## Sus scrofa Guanylate cyclase soluble subunit alpha-1 (GUCY1A1)

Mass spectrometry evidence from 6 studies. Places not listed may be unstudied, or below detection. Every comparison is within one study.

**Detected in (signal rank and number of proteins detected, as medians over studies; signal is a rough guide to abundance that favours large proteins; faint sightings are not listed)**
• caudate nucleus	no. 2000 of 5100 (1 study)
• pituitary gland	no. 2700 of 6400 (1 study)
• cerebral cortex	no. 2700 of 4600 (1 study)
• endometrium	no. 3000 of 5100 (1 study)
• pancreas	no. 3600 of 6000 (1 study)
• lung	no. 3800 of 6100 (1 study)

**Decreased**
• 6 months vs 0 months old, large-body Lijiang pigs [longissimus dorsi muscle of large-body Lijiang pigs]: 2.1x (n=3)